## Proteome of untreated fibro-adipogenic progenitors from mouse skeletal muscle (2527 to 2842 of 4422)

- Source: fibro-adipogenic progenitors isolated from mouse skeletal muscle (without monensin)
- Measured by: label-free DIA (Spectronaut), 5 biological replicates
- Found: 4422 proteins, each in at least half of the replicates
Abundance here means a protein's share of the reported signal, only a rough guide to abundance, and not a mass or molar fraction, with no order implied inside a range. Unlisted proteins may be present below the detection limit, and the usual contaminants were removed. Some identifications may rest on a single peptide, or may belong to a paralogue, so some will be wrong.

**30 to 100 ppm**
- Abcg2
- Acot9
- Acsl3
- Acss2
- Actl6a
- Acvr1
- Adam19
- Add3
- Adi1
- Adprs
- Adsl
- Afg3l2
- Ago2
- Akap8
- Akr1e2
- Aldh16a1
- Angptl3
- Ankfy1
- Ano10
- Ano6
- Antxr2
- Appl1
- Arap1
- Arfgef2
- Arhgef7
- Armc1
- Ascc3
- Atrn
- Aup1
- Babam1
- Baz1b
- Bcl2l13
- Bet1
- Bnip1
- Bola1
- Bphl
- Brk1
- C1qtnf3
- Cab39l
- Carm1
- Casp8
- Cblb
- Ccdc25
- Cdc123
- Cdc26
- Cdc34
- Cdc42bpb
- Cdh2
- Cdk5
- Celf1
- Celf2
- Cers5
- Ces2c
- Chd7/Chd8/Chd9
- Chid1
- Chmp1a
- Chmp1b1
- Chordc1
- Clmp
- Cog6
- Col4a1
- Copg2
- Cpsf3
- Creg1
- Csnk1a1
- Ctsh
- Cul2
- Dctn6
- Ddah2
- Ddrgk1
- Ddx50
- Dhcr7
- Diaph2
- Dnm1
- Dock1
- Dpp4
- Dpy19l1
- Dst
- Dynlt1
- Ech1
- Eif2b4
- Eif3j1
- Eif4a2
- Eif4e2
- Elp4
- Emc4
- Eny2
- Erc1
- Ergic3
- Erlec1
- Exoc4
- Exoc6b
- Exoc7
- Exosc6
- Ext2
- Extl2
- Fabp7
- Fam114a2
- Fam98a
- Fkbp8
- Fndc3a
- Fnta
- Frmd4a
- Get4
- Ghr
- Ginm1
- Gipc1
- Glul
- Glyr1
- Gm2a
- Gna11
- Golm1
- Gopc
- Gpkow
- Gpr107
- Grcc10
- Gtpbp1
- Gys1
- Hint2
- Hmbs
- Homer3
- Hsdl2
- Htatsf1
- Htra2
- Ifi205b
- Ilvbl
- Inpp1
- Ipo11
- Irf2bp2
- Irgq
- Itga1
- Jam3
- Klhdc4
- Kpna4
- Larp4b
- Ldah
- Lgals8
- Lmbrd1
- Lpgat1
- Lrrc40
- Ltbp1
- Ltbr
- Ltn1
- Lyrm4
- Macf1
- Man2b2
- Map2k4
- Mavs
- Mcm7
- Me2
- Mea1
- Mia2
- Micos13
- Mpi
- Mrpl16
- Mrpl18
- Mrpl24
- Mrpl41
- Mrpl52
- Mrps18a
- Mrps2
- Mrps22
- Mrps23
- Mrps27
- Mrps5
- Msi2
- Mtatp8
- Mtx1
- Mustn1
- Mycbp
- Myl9
- Myo9b
- Nagpa
- Nck1
- Nckap1
- Ncs1
- Ndufa12
- Ndufa7
- Ndufa9
- Nedd4l
- Nfat5
- Nfkb2
- Nhlrc2
- Nmt2
- Noc2l
- Nras
- Nrbp1
- Nt5c3b
- Ntan1
- Nudcd1
- Numb
- Olfml3
- Pals2
- Parp1
- Pcbd2
- Pcyt2
- Pde8a
- Pex5
- Pgam5
- Pgpep1
- Pip4p1
- Plcb3
- Plcg1
- Pmvk
- Polr1c
- Pon2
- Ppig
- Ppm1a
- Ppp4c
- Ppp4r1
- Preb
- Prelp
- Prkacb
- Prp4k
- Prpsap1
- Psmd10
- Ptprs
- Ptrhd1
- Pvalb
- Pxn
- Pycard
- Q8C3W1 (Uncharacterized protein C1orf198 homolog)
- Q9CRC3 (UPF0235 protein C15orf40 homolog)
- Q9D7E4 (UPF0449 protein C19orf25 homolog)
- Qtrt1
- Rab22a
- Rab3gap2
- Rab8a
- Rabgap1
- Rcc1
- Reep3
- Rela
- Rimoc1
- Rnf181
- Rnmt
- Rock1
- Rp2
- Rpa1
- Rpa3
- Rpf2
- Samd4a
- Samm50
- Sec11a
- Septin6
- Sf3a2
- Slc12a2
- Slc1a4
- Slc25a10
- Slc25a13
- Slc35b2
- Slc7a2
- Slc7a6
- Slc9a1
- Smad3
- Smap1
- Smarcb1
- Smchd1
- Smn1
- Snrpb2
- Snrpf
- Snx27
- Soat1
- Sptlc2
- Sqle
- Srsf10
- St3gal1
- Steap2
- Stk3
- Ston1
- Sumf1
- Sun2
- Supt5h
- Surf6
- Synj1
- Tbc1d5
- Tcaf2
- Tdrd3
- Tfpi2
- Tgfbr2
- Thbs4
- Thoc2
- Timm10
- Timm8a1
- Timm8b
- Tjp2
- Tmem87a
- Tmx2
- Trappc2l
- Trappc3
- Trim32
- Trip12
- Tsfm
- Tsn
- Txnl4a
- Ubap2
- Ube3a
- Ubl5
- Ubl7
- Ufl1
- Ufsp2
- Unc5b
- Uprt
- Use1
- Vac14
- Vamp5
- Vma22
- Vmp1
- Vps36
- Vps50
- Washc5
- Wipi2
- Ythdf2
- Zc2hc1a
- Zc3h18
- Zc3hc1
- Zng1